== Danio rerio acta1a Acta1a protein [F1QUN8] ==

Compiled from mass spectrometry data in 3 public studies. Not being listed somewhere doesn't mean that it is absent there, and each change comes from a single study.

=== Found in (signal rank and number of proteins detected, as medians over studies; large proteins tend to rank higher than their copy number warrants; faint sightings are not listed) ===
- larval trunk [#290 of 6800 (1 study)]
- gastrointestinal tract [#180 of 1700 (1 study)]
- larva [#360 of 6000 (1 study)]